## DHX40, Probable ATP-dependent RNA helicase DHX40 in Homo sapiens

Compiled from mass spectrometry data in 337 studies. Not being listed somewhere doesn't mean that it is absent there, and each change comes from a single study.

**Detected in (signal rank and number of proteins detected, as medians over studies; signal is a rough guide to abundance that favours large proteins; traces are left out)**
  cervical squamous cell carcinoma cells: #710 of 6300 (1 study)
  SNU-C5 cells (Homo sapiens with Escherichia coli): #2200 of 9100 (1 study)
  Flp-In T-REx 293 cells: #2200 of 8300 (1 study)
  Flp-In 293 cells: #2100 of 7700 (1 study)
  D283 Med cells: #2400 of 9600 (1 study)
  SNU-C5 cells: #2200 of 8000 (1 study)
  patient-derived tumoroids: #2200 of 6600 (1 study)
  H9 embryonic stem cells: #1900 of 4600 (1 study)
  embryoid bodies: #2600 of 7200 (1 study)
  iPSC-derived neural cells: #2800 of 8300 (1 study)
  medulloblastoma tumor: #2800 of 8300 (1 study)
  NALM-6 cells: #2800 of 8100 (1 study)
  SK-N-BE(2) cells (Homo sapiens with Human alphaherpesvirus 3): #2300 of 5600 (1 study)
  QBI-293 cells: #2700 of 7000 (1 study)
  prostate cancer cells: #3200 of 9600 (1 study)
  MAST109 cells: #3100 of 8700 (1 study)
  OV81.2 cells: #2800 of 7200 (1 study)
  HFFF-TERT fibroblasts (Homo sapiens with human cytomegalovirus): #2500 of 5800 (1 study)
  T-ALL cells: #2900 of 7500 (1 study)
  QH cells: #2000 of 3500 (1 study)
  HEK293T cells: #2700 of 6300 (29 studies, middle half 2100 to 3300)
  HEK293 cells: #2900 of 7100 (32 studies, middle half 2200 to 3400)
  WaGa cells (Homo sapiens with Merkel cell polyomavirus): #2200 of 4200 (1 study)
  T-REx-293 cells: #2900 of 7100 (2 studies, 2600 to 3200)
  OCI-AML2 cells: #1800 of 2700 (1 study)
  pancreatic cancer cells: #2800 of 6300 (3 studies, 780 to 4400)
  Ewing sarcoma xenograft tumors (Homo sapiens with Mus musculus): #2700 of 5600 (1 study)
  Merkel cell carcinoma xenograft tumor (Homo sapiens with Mus musculus): #3700 of 11000 (1 study)
  KYSE-270 cells: #3300 of 8300 (1 study)
  Mast97 cells: #3400 of 8700 (1 study)
  HEK293 Flp-In cells: #3400 of 8400 (1 study)
  TIG-3 cells: #3000 of 6700 (1 study)
  A673 cells: #2800 of 5900 (2 studies, 2600 to 3100)
  HEK293A cells: #2400 of 4400 (1 study)
  OCI-Ly1 cells: #3300 of 7900 (1 study)
  medulloblastoma: #3300 of 7700 (2 studies, 2800 to 3800)
  colon cancer cells: #3000 of 6100 (1 study)
  RKO cells: #3100 of 6500 (2 studies, 2600 to 3500)
  SK-N-BE(2) cells: #3100 of 6600 (2 studies, 2300 to 3900)
  TEX cells: #3200 of 6800 (1 study)
  MCF-7 cells: #3200 of 7000 (16 studies, middle half 2900 to 3800)
  HCT116 cells: #3200 of 6700 (18 studies, middle half 2600 to 3500)
  differentiated neural progenitor cells: #3000 of 5900 (1 study)
  mammary xenograft tumor (Homo sapiens with Mus musculus): #3600 of 8100 (1 study)
  cancer cell lines: #3300 of 6900 (2 studies, 2600 to 4100)
  U2OS cells: #3200 of 6400 (15 studies, middle half 2700 to 3500)
  THP-1 cells: #3100 of 5900 (1 study)
  OVCAR-8 cells: #3300 of 6600 (1 study)
  MOLT-4 cells: #3100 of 5600 (2 studies, 3000 to 3200)
  stem cell-derived islets: #2800 of 4700 (1 study)
  breast tumor: #2900 of 4900 (1 study)
  OVCAR-3 cells: #3900 of 8700 (2 studies, 3800 to 4000)
  embryonic stem cells: #4000 of 9000 (3 studies, 2400 to 4300)
  AML cells: #3200 of 5800 (2 studies, 3200 to 3300)
  NCI-H660 cells: #4200 of 9500 (1 study)
  MEL202 R625G-DEG cells: #3800 of 7900 (1 study)
  SKOV3-IP1 cells: #3400 of 6300 (1 study)
  SH-SY5Y cells: #3900 of 8000 (10 studies, middle half 3600 to 4000)
  neural progenitor cells: #3700 of 7300 (3 studies, 3100 to 4900)
  BT-20 cells: #3900 of 8100 (1 study)
  MD55A3 cells: #3800 of 7700 (1 study)
  MKL-1 cells (Homo sapiens with Merkel cell polyomavirus): #2700 of 3900 (1 study)
  HL-60 cells: #3400 of 5900 (1 study)
  Jurkat cells: #3600 of 6800 (11 studies, middle half 2600 to 4300)
  KCNR cells: #4100 of 8700 (1 study)
  SEM cells: #4000 of 8100 (1 study)
  BT-474 cells: #4000 of 8000 (2 studies, 3600 to 4400)
  induced pluripotent stem cells: #4000 of 7900 (9 studies, middle half 3300 to 4300)
  transplanted colon organoids: #3700 of 6700 (1 study)
  cancer-associated fibroblasts: #3600 of 6400 (1 study)
  melanoma cells: #3900 of 7400 (1 study)
  ARPE-19 cells: #3700 of 6600 (2 studies, 2800 to 4500)
  kidney tubular epithelial cells: #4400 of 9200 (1 study)
  HEK293T cells (Homo sapiens with Severe acute respiratory syndrome coronavirus 2): #3300 of 5200 (1 study)
  SW480 cells: #4100 of 8200 (4 studies, 3900 to 4200)
  DAOY cells: #3800 of 7000 (1 study)
  MIA PaCa-2 cells: #3800 of 6800 (3 studies, 3500 to 5200)
  iPSC-derived dopaminergic neurons: #4300 of 8800 (1 study)
  iPSC-derived cardiomyocytes: #4300 of 8600 (2 studies, 3200 to 5400)
  Huh7 xenograft tumor (Homo sapiens with Mus musculus): #3100 of 4400 (1 study)
  OV231 cells: #3900 of 7200 (1 study)
  iPSC-derived neurons: #4200 of 8100 (3 studies, 2200 to 5700)
  KM12L4a cells: #3500 of 5600 (1 study)
  MEG-01 cells: #4000 of 7300 (2 studies, 3800 to 4200)
  telencephalic organoids: #3600 of 5900 (1 study)
  HMC3 cells: #4200 of 8100 (2 studies, 3100 to 5400)
  osteosarcoma cells: #4000 of 7100 (1 study)
  Huh7 cells: #4100 of 7600 (5 studies, 3600 to 5400)
  A375 cells: #4000 of 7000 (4 studies, 3300 to 4300)
  cerebral organoids: #4100 of 7300 (2 studies, 3900 to 4200)
  NCI-H1568 cells: #4000 of 7200 (1 study)
  BE(2)-C cells: #3500 of 5400 (2 studies, 2300 to 4700)
  A549 cells (Homo sapiens with Influenza A virus): #4500 of 8800 (2 studies, 3100 to 5900)
  LNCaP cells: #3900 of 6600 (3 studies, 3800 to 4600)
  GSC456 glioblastoma stem cells: #4000 of 7000 (1 study)
  HAP1 cells: #4100 of 7200 (8 studies, middle half 3200 to 4600)
  KM12 cells: #4000 of 6700 (1 study)
  HMy2.C1R cells: #4300 of 7700 (1 study)
  cardiac organoids: #3900 of 6600 (1 study)
  293T cells (Homo sapiens with Severe acute respiratory syndrome coronavirus 2): #4200 of 7600 (1 study)
  NB1 cells: #4400 of 8300 (2 studies, 4200 to 4700)
  iPSC-derived neuronal cells: #4200 of 7600 (1 study)
  HepG2 cells: #4400 of 8200 (8 studies, middle half 3500 to 5200)
  SW620 cells: #4200 of 7300 (2 studies)
  SK-MEL-28 cells: #5100 of 11000 (1 study)
  1321N1 cells: #5100 of 11000 (1 study)
  293T cells: #4300 of 7600 (1 study)
  LM2 cells: #4200 of 7400 (1 study)
  giant cell tumor of bone cells: #4200 of 7000 (1 study)
  LPS141 cells: #4500 of 8200 (1 study)
  lung endothelial cells: #4600 of 8500 (1 study)
  kidney endothelial cells: #4600 of 8500 (1 study)
  PNT1A cells: #3600 of 5300 (1 study)
  A431 cells: #4500 of 7900 (1 study)
  LX-2 cells: #4300 of 7300 (2 studies, 4100 to 4500)
  cardiac endothelial cells: #4700 of 8400 (1 study)
  brain endothelial cells: #4700 of 8500 (1 study)
  peripheral blood leukemia cells: #3900 of 5800 (1 study)
  MFM223 and MDA-MB-231 cells: #4300 of 6900 (1 study)
  DU145 cells: #4000 of 6000 (1 study)
  cultured breast cell line: #4300 of 6900 (1 study)
  SaOS-2 cells: #4300 of 7000 (1 study)
  HT-29 cells: #4700 of 8300 (4 studies, 2800 to 5300)
  PSN1 cells: #4900 of 8900 (1 study)
  K562 cells: #4500 of 7400 (10 studies, middle half 4000 to 4900)
  aortic endothelial cells: #4800 of 8600 (1 study)
  LS180 cells: #5400 of 11000 (1 study)
  Ishikawa cells: #4300 of 6800 (1 study)
  NCI-H2030 cells: #4600 of 7900 (1 study)
  dermal microvascular endothelial cells: #4200 of 6500 (1 study)
  HUVEC-CS cells: #4000 of 5900 (1 study)
  mobilized peripheral blood CD34+ cells: #4800 of 8300 (1 study)
  CD34+ hematopoietic stem/progenitor cells: #4400 of 7000 (1 study)
  H1299 cells: #4600 of 7500 (2 studies, 4300 to 4800)
  MCF7 and T47D cells: #4500 of 7400 (1 study)
  liver endothelial cells: #4900 of 8400 (1 study)
  iPSC-derived cardiac cells: #4400 of 6800 (1 study)
  A549 cells (Homo sapiens with Simian adenovirus Y25 with Severe acute respiratory syndrome coronavirus 2): #4200 of 6400 (1 study)
  SK-MEL-2 cells: #4800 of 8000 (1 study)
  AsPC-1 cells: #4400 of 6700 (1 study)
  A549 cells: #4700 of 7700 (12 studies, middle half 4100 to 5000)
  iPSC-derived astrocytes (Homo sapiens with JC polyomavirus): #4700 of 7600 (1 study)
  LS1034 cells: #4800 of 7900 (1 study)
  MelJuSo cells: #4400 of 6700 (1 study)
  SU.86.86 cells: #4900 of 7900 (1 study)
  SUM159PT cells: #4400 of 6400 (1 study)
  Ewing sarcoma cells: #4700 of 7300 (1 study)
  colon organoids: #4700 of 7500 (1 study)
  GAMG cells: #4500 of 6600 (1 study)
  fibroblasts (Homo sapiens with Human betaherpesvirus 5): #4600 of 6900 (1 study)
  HUVEC: #5200 of 8900 (2 studies, 4400 to 6000)
  KM12C cells: #4600 of 6800 (1 study)
  leukemic stem/progenitor cells: #4900 of 7800 (1 study)
  THP-1 macrophages: #4700 of 7100 (1 study)
  THP-1 macrophages (Homo sapiens with Vaccinia virus): #4800 of 7200 (1 study)
  MDA-MB-468 cells: #5300 of 8800 (2 studies, 4500 to 6100)
  PC-3 cells: #4800 of 7200 (4 studies, 2700 to 5600)
  K029A cells: #4600 of 6600 (1 study)
  blood outgrowth endothelial cells: #5200 of 8300 (1 study)
  iPSC-derived midbrain progenitor cells: #4600 of 6700 (1 study)
  KM12SM cells: #4600 of 6700 (1 study)
  bone marrow mesenchymal stem cells: #4800 of 7100 (1 study)
  LNCaP AI cells: #4700 of 6700 (1 study)
  lymphoma cell lines: #5500 of 9100 (1 study)
  HaCaT cells: #5500 of 9000 (2 studies, 5300 to 5600)
  COR-L24 cells: #5400 of 8500 (1 study)
  osteoblasts: #4900 of 7100 (1 study)
  U-87 MG cells: #5200 of 7900 (2 studies, 5100 to 5300)
  WM239A cells: #4900 of 7100 (1 study)
  HT-1080 cells: #5400 of 8500 (2 studies, 5000 to 5900)
  DLD-1 cells: #5700 of 9300 (2 studies, 5200 to 6200)
  cultured cancer cells: #5400 of 8300 (1 study)
  foreskin fibroblasts: #5000 of 7200 (1 study)
  Huh7 cells (Homo sapiens with Severe acute respiratory syndrome coronavirus 2): #5200 of 7600 (1 study)
  lentoid bodies: #5600 of 8700 (1 study)
  BLM cells: #5400 of 7700 (1 study)
  NCI-H1975 cells: #5500 of 7900 (1 study)
  induced neurons: #5800 of 8700 (2 studies, 5100 to 6400)
  MDA-MB-231 cells: #6000 of 9300 (5 studies, 4300 to 6400)
  ovarian tumor: #6000 of 8900 (1 study)

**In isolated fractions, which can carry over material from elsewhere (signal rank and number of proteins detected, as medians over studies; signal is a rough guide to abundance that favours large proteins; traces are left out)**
  HEK293F cells, nucleus: #750 of 5100 (1 study)
  naive pluripotent stem cells, chromatin: #1400 of 5600 (1 study)

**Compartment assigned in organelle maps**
  nucleus: U2OS cells, NCI-H1568 cells, NCI-H1975 cells, NCI-H2009 cells, NCI-H727 cells, Flp-In 293 cells, HEK293 cells
  nucleosol: HCC827 cells, MCF7 cells, NCI-H322 cells

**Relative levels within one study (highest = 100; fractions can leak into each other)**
  MCF7 cells 100, LCC2 cells 83, HCC1954 cells 52, HCC1187 cells 41, down to SK-BR-3 cells 31
  MCF7 cells 100, CAL-51 cells 59, T47D cells 58, HCC38 cells 50, down to SUM149PT cells 34
  HCC1599 cells 100, MDA-MB-453 cells 69, HCC2157 cells 58, MDA-MB-231 cells 53, down to HCC1937 cells 35
  embryoid bodies 100, induced pluripotent stem cells 48, foreskin fibroblasts 28
  embryoid bodies 100, embryonic stem cells 68, foreskin fibroblasts 48
  MOLT-14 cells 100, P12-ICHIKAWA cells 72, MOLT-13 cells 70, P30-OHKUBO cells 63, down to CCRF-SB cells 26
  KYSE-270 cells 100, COR-L24 cells 37, SU.86.86 cells 36, TT cells 4
  HEK293T cells 100, Jurkat cells 75, SK-N-AS cells 56, CAL-33 cells 24
  HCT116 cells 100, HEK293T cells 92, U2OS cells 71, RPE1 cells 27
  MCF7 cells 100, LPS141 cells 58, Jurkat cells 57, A431 cells 57, down to SK-MEL-147 cells 27
  fractions of HEK293T cells: whole 100, microsomes 73, REEP5-positive ER membrane vesicles 33

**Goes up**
  human 22Rv1 prostate cancer cells vs human RWPE-1 benign prostate epithelial cells | 22Rv1 prostate cancer cells vs benign RWPE-1 cells, both in MEM | 1.6× (n=3)
  primary human brain astrocytes cultured from healthy cortical tissue | HIV-1 and SARS-CoV-2 co-infection vs mock | 1.4× (n=3)
  embryoid bodies differentiated from human hi12 iPSCs vs human hi12 induced pluripotent stem cells | embryoid bodies vs iPSCs | 2× (n=3)
  embryoid bodies differentiated from human H9 embryonic stem cells vs human H9 embryonic stem cells | embryoid body differentiation vs undifferentiated stem cells | 1.5× (n=3)
  crude chromatin fraction of human HEK293 cells | heat shock vs control | 1.9× (n=3)
  crude chromatin fraction of human HEK293 cells | heat shock followed by recovery vs control | 1.9× (n=3)
  human HFFF-TERT fibroblasts | MG132 (from 2 h after infection) vs no MG132, in vaccinia virus infection at 12 h | 1.4× (n=3)
  H9 human embryonic stem cells differentiating into induced neurons by NGN2 induction | day 2 vs day 0 of neuronal differentiation | 1.3× (n=2)
  H9 human embryonic stem cells differentiating into induced neurons by NGN2 induction | day 4 vs day 0 of neuronal differentiation | 1.7× (n=2)
  H9 human embryonic stem cells differentiating into induced neurons by NGN2 induction | day 6 vs day 0 of neuronal differentiation | 1.7× (n=2)
  human induced pluripotent stem cells 201B7 vs human dermal fibroblasts HDF1388 in culture | iPSC 201B7 vs parental dermal fibroblasts | 2.2× (n=3)
  human K029A melanoma cells | chronic BRAF-inhibitor resistant vs parental, both DMSO-treated | 1.5× (n=3)
  early-stage non-small cell lung cancer tumours | large cell neuroendocrine carcinoma vs adenocarcinoma | 1.8× (n=10)
  in vitro differentiated human SGBS adipocytes | 10 µM TBBPA vs DMSO (4 days) | 1.9× (n=4)
  in vitro differentiated human SGBS adipocytes | 10 µM TBBPA vs DMSO (8 days) | 1.7× (n=4)

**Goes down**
  human ASC/TERT1 adipose-derived mesenchymal stem cells carrying an empty vector | osteogenic induction for 14 days vs growth medium (day 0), mock control cells | 2.3× (n=3)
  primary B cells isolated from human peripheral blood and cultured | EBV infection (4 days) vs uninfected | 1.5× (n=3)
  primary B cells isolated from human peripheral blood and cultured | EBV infection (7 days) vs uninfected | 1.6× (n=3)
  primary B cells isolated from human peripheral blood and cultured | EBV infection (28 days) vs uninfected | 1.8× (n=3)
  human HCT116 colon cancer cells | 20 µM berberine vs DMSO control | 3× (n=3, technical repeats)
  human HEK293 cells | MRPS27 knockout vs wild type | 1.7× (n=4)
  human HEK293 cells grown on galactose medium | HA-tagged Orf9b expression vs mock, in TOM70 knockdown cells | quantified only in KD mock (n=4)
  human HEK293T cells | DMAC1 knockout vs wild type | 1.7× (n=3)
  CD34-positive hematopoietic stem cells from mobilized peripheral blood of healthy donors, expanded in vitro | 14 days on 3D PDMS scaffolds vs day 0 | 1.7× (n=4)
  human HMC3 microglial cells | narciclasine (24 h) vs DMSO | 2.3× (n=3)
  human HMC3 microglial cells | Torin2 (24 h) vs DMSO | 1.6× (n=3)
  NP-40-insoluble fraction of human IMR90 lung fibroblasts | replicative senescent vs proliferative, both ATP-supplemented | 1.5× (n=4)
  total lysate of human IMR90 lung fibroblasts | replicative senescent vs proliferative | 1.6× (n=4)
  proliferative early-passage human IMR90 lung fibroblasts | Inflachromene (5 days) vs untreated | 1.7× (n=3)
  human IMR90 lung fibroblasts | replicative senescence vs proliferative | 1.5× (n=4)
  human iPSC-derived cardiomyocytes | day 60 vs day 5 of maturation, wild type | 3.4× (n=3)
  human iPSC-derived endothelial cells vs human induced pluripotent stem cells | iPSC-derived endothelial cells (day 21) vs undifferentiated iPSCs | 3.8× (n=3)
  human induced pluripotent stem cells differentiated into keratinocytes in culture | day 17 of differentiation vs day 0 | 2.6× (n=5)
  human KOLF2.1J iPSCs differentiated into neurons in culture | day 10 of neuronal differentiation vs undifferentiated iPSCs | 1.6× (n=5)
  human KOLF2.1J iPSCs differentiated into neurons in culture | day 14 of neuronal differentiation vs undifferentiated iPSCs | 2.1× (n=5)
  human KOLF2.1J iPSCs differentiated into neurons in culture | day 21 of neuronal differentiation vs undifferentiated iPSCs | 2.1× (n=5)
  human KOLF2.1J iPSCs differentiated into neurons in culture | day 28 of neuronal differentiation vs undifferentiated iPSCs | 2.7× (n=5)
  human Ff-I01 iPSCs differentiated into hepatocyte-like cells in 2D culture | day 11 of differentiation vs day 0 iPSCs | 1.5× (n=3)
  human Ff-I01 iPSCs differentiated into hepatocyte-like cells in 2D culture | day 13 of differentiation vs day 0 iPSCs | 2.5× (n=3)
  human Ff-I01 iPSCs differentiated into hepatocyte-like cells in 2D culture | day 17 of differentiation vs day 0 iPSCs | 14× (n=2)
  human Ff-I01 iPSCs differentiated into hepatocyte-like cells in 2D culture | day 21 of differentiation vs day 0 iPSCs | 6× (n=3)
  human LNCaP cells grown in charcoal-stripped serum medium | 10 nM R1881 vs ethanol vehicle | 2.2× (n=3)
  human LUHMES cells differentiated towards neurons in culture | day 15 of differentiation vs day 0, wild type | 1.9× (n=3)
  human MDA-MB-231 breast cancer cells | palbociclib (7 days) vs DMSO, in serum-containing medium | 1.7× (n=2)
  human MDA-MB-231 breast cancer cells | palbociclib (7 days) vs DMSO, serum-free medium for the last 24 h | 1.6× (n=3)
  Mel-167 circulating melanoma tumor cell line with doxycycline-inducible CTTN shRNA | doxycycline-induced CTTN knockdown vs uninduced | 2× (n=3)
  human pancreatic ductal adenocarcinoma cells | JWJ-01-306 (3 days) vs DMSO | 1.6× (n=3)
  human pancreatic ductal adenocarcinoma cells | JWJ-01-306 (5 days) vs DMSO | 1.9× (n=3)
  pancreatic cells differentiated in vitro from human embryonic stem cell line HUES8 | day 59 duct-like organoids vs day 13 pancreatic progenitors | 1.3× (n=3)
  human PC3 cells | compound T (48 h) vs DMSO | 1.7× (n=3)
  human ReNcell neural stem cells differentiated into neurons | day 18 vs day 0 of neuronal induction, 2D culture | 1.5× (n=2)
  human SH-SY5Y neuroblastoma cells | differentiated vs undifferentiated, wild type | 1.6× (n=3)
  human SH-SY5Y neuroblastoma cells | FT671 vs DMSO, undifferentiated | 5.8× (n=3)
  human SH-SY5Y neuroblastoma cells | differentiation for 10 days vs undifferentiated, wild type | 1.7× (n=3)
  human SKOV3-IP1 ovarian cancer cells | 500 nM decitabine vs untreated | 2.3× (n=3)
  human SW1222 colorectal cancer cells | acidic pH 6.4 vs pH 7.4, both in hypoxia | 2× (n=3)
  human U251 glioblastoma cells under continuous temozolomide treatment | temozolomide for 6 days vs untreated | 2.2× (n=5)

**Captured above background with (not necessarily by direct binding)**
  streptavidin pull-downs of biotinylated proteins from human AD-293 cells transiently expressing BirA* fusions, grown with biotin | BirA*-TLK2 pull-down vs BirA* alone | 4.5× (n=9)
  immunoprecipitates from cultured human cells carrying a control Renilla sgRNA | DHX15 pull-down vs control IgG | 14× (n=3)
  streptavidin pull-downs of mitochondrial fractions from human cultured cells expressing TurboID (BF) fusions | NDUFA9 pull-down vs mitochondrial-targeted control, empty vector, DMSO | quantified only in NDUFA9 empty DMSO (n=3)
  tagged-bait pull-downs from human Flp-In T-REx 293 cells | ADAR1 p150 EAA mutant bait vs GFP control bait, no interferon | 4.1× (n=3)
  GFP-Trap pull-downs from human HEK293 cells overexpressing EGFP-tagged constructs | EGFP-MAST1 truncation mast27 pull-down vs EGFP alone | 12× (n=3)
  GFP-Trap pull-downs from human HEK293 cells overexpressing EGFP-tagged constructs | EGFP-MAST1 truncation mast116 pull-down vs EGFP alone | 13× (n=3)
  GFP-Trap pull-downs from human HEK293 cells overexpressing EGFP-tagged constructs | EGFP-MAST1 truncation mast168 pull-down vs EGFP alone | 9.5× (n=3)
  human HEK293T cells, nucleus proximity-labeling samples | BmTyr with Cu labeling vs untransfected | quantified only in BmTyr Cu (n=3)
  anti-GFP chromatin pull-downs from human HEK293T cells with doxycycline-induced GFP-tagged protein | ZBTB7A-GFP pull-down vs GFP alone | quantified only in ZBTB7A-GFP (n=2)
  affinity purifications from human HEK293T cells | GMPS pull-down vs control | quantified only in GMPS (n=2)
  RNA-binding protein pull-downs from human Jurkat T cells co-incubated with EVs from RBE cells | EV RNA-tagged pull-down vs control, 3 h co-incubation | quantified only in EV RNA 3 h (n=3)
  RNA-binding protein pull-downs from human Jurkat T cells co-incubated with EVs from RBE cells | EV RNA-tagged pull-down vs control, 5 h co-incubation | quantified only in EV RNA 5 h (n=3)
  anti-GFP pull-downs from human K562 cells | GFP-USP7 pull-down vs GFP alone | quantified only in GFP-USP7 (n=3)
  streptavidin pull-downs with biotinylated monobodies from human K562 cell lysate | AS25 monobody pull-down vs HA4 Y87A control monobody pull-down | 2.6× (n=3)
  streptavidin pull-downs of biotinylated proteins from human U87-MG cells expressing doxycycline-induced MX2 constructs with TurboID | MX2-TurboID fusion vs TurboID released from MX2 (T2A control), no interferon | 2.1× (n=4)
  streptavidin pull-downs of biotinylated proteins from human U87-MG cells expressing doxycycline-induced MX2 constructs with TurboID | MX2-TurboID fusion vs TurboID released from MX2 (T2A control), both infected with HSV-1 | 2.2× (n=4)

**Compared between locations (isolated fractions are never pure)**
  Homo sapiens | cancer-associated fibroblasts vs cancer cell lines | 1.6× lower (n=3)
  Homo sapiens | foreskin fibroblasts vs H9 embryonic stem cells | 1.4× lower (n=3)
  Homo sapiens HEK293F cells | nuclear fraction vs cytoplasmic fraction | 7.1× higher (n=4)
  human HEK293T cells expressing cleavable epitope-tagged REEP5 | microsomes vs cell lysate | 1.4× lower (n=3)
  Homo sapiens | HT-29 cells vs iPSCs | 1.5× lower (n=3)
  Homo sapiens | hiPS cells vs HEK293 cells, both carrying inducible KRAB-dCas9 | 3.5× lower (n=3)

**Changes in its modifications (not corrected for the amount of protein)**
  S2 phosphorylation (Q8IX18): human ML-1 cells | 10% serum (10 min) vs untreated | 2.3× higher (n=4)